Title: Pseudomonas putida PP_1068 (Amino acid ABC transporter, ATP-binding protein)

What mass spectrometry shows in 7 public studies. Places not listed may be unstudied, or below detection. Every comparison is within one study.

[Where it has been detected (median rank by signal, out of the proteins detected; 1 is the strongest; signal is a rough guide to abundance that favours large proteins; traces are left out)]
  cultured cells | #900 of 1800 (7 studies, 540 to 1000)

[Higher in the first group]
  acetate vs glucose as carbon source, in Pseudomonas putida KT2440 wild-type strain cultures: 1.8-fold (n=3)
  gacA E197K and fabB L77P double mutant vs parental strain, both grown in 100 mM acetate, in genome-reduced Pseudomonas putida KT2440 SEM1.4 cells grown on acetate minimal medium: 1.8-fold (n=4)

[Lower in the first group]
  24 h vs 8 h in deepwell plates, in Pseudomonas putida KT2440 engineered strain 2595: 1.9-fold (n=3)
  48 h vs 8 h in deepwell plates, in Pseudomonas putida KT2440 engineered strain 2595: 3.5-fold (n=3)